## Predicted gene 17087 (Gm17087) in Mus musculus

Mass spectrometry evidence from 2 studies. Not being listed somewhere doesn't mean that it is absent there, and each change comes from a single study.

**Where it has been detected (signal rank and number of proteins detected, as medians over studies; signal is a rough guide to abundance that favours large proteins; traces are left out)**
- quadriceps muscle  #83 of 4000 (1 study)

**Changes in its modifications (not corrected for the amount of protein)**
- S28 phosphorylation (V9GXQ2): pilocarpine-induced status epilepticus vs mock treatment, both 4 h after, diazepam given to both [hippocampus of adult male C57BL/6N mice]: 2x higher (n=4)
- S28 phosphorylation (V9GXQ2): pilocarpine-induced status epilepticus vs mock treatment, both 24 h after, diazepam given to both [hippocampus of adult male C57BL/6N mice]: 2.1x higher (n=4)